Purine

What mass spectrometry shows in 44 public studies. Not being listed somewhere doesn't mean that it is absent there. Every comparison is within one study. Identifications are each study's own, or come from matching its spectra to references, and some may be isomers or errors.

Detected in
heart (Mus musculus); 4 studies
blood plasma (Homo sapiens); 3 studies
left ventricle (Homo sapiens); 3 studies
right ventricle (Homo sapiens); 2 studies
feces (Homo sapiens); 2 studies
CD8+ T cells (Mus musculus); 2 studies
liver (Mus musculus); 2 studies
frontal cortex (Mus musculus); 2 studies
cultured cells (Saccharomyces cerevisiae); 2 studies
eggs (Aedes albopictus); 1 study
blood serum (Homo sapiens); 1 study
melanoma cells (Homo sapiens); 1 study
induced neurons (Homo sapiens); 1 study
prostate (Homo sapiens); 1 study
cerebrospinal fluid (Homo sapiens); 1 study
intestinal lumen (Homo sapiens); 1 study
stool (Homo sapiens); 1 study
amniotic fluid (Homo sapiens); 1 study
glioblastoma cells (Homo sapiens); 1 study
MIA PaCa-2 cells (Homo sapiens); 1 study
right atrium (Homo sapiens); 1 study
liver (Macaca fascicularis); 1 study
hepatic portal vein serum (Macaca fascicularis); 1 study
NIH-3T3 cells (Mus musculus); 1 study
kidney cortex (Mus musculus); 1 study
lung (Mus musculus); 1 study
hippocampus (Mus musculus); 1 study
hypothalamus (Mus musculus); 1 study
medulla (Mus musculus); 1 study
midbrain (Mus musculus); 1 study
olfactory bulb (Mus musculus); 1 study
pons (Mus musculus); 1 study
thalamus (Mus musculus); 1 study
basal ganglia (Mus musculus); 1 study
hematopoietic stem and progenitor cells (Mus musculus); 1 study
cecal contents (Mus musculus); 1 study
cecal contents (Mus musculus with Eggerthella lenta); 1 study
large intestine contents (Mus musculus); 1 study
large intestine contents (Mus musculus with Eggerthella lenta); 1 study
small intestine contents (Mus musculus); 1 study
small intestine contents (Mus musculus with Eggerthella lenta); 1 study
extraocular muscle (Mus musculus); 1 study
quadriceps muscle (Mus musculus); 1 study
kidney (Mus musculus); 1 study
extensor digitorum longus muscle (Mus musculus); 1 study
soleus muscle (Mus musculus); 1 study
infected red blood cells (Plasmodium falciparum with Homo sapiens); 1 study
blood plasma (Rattus norvegicus); 1 study
liver (Rattus norvegicus); 1 study
cerebral cortex (Rattus norvegicus); 1 study

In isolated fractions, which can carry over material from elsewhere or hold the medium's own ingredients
cardiac fibroblasts, culture medium (Homo sapiens); 1 study
culture medium (Mus musculus); 1 study

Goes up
met6 knockout Saccharomyces cerevisiae CEN.PK cells | 4 h methionine removal vs 0 h (methionine-supplemented) | 6.6× (n=3)
met6 knockout Saccharomyces cerevisiae CEN.PK cells | 15 h methionine removal vs 0 h (methionine-supplemented) | 9.2× (n=3)
frontal cortex of mice | 2-deoxyglucose vs saline | 1.9× (n=5)

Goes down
culture medium conditioned by activated mouse OT-I CD8+ T cells vs cell culture medium without cells, incubated for 48 h | medium after 48 h of activated T cell culture vs blank medium at 48 h | 3.4× (n=3)
human feces | colorectal adenoma vs healthy controls | 3.6× (n=30)
human feces | colorectal cancer vs healthy controls | 2.8× (n=30)
heart tissue of mice | CHCHD10 S55L mutant vs wild type at 125 days | 5.7× (n=6)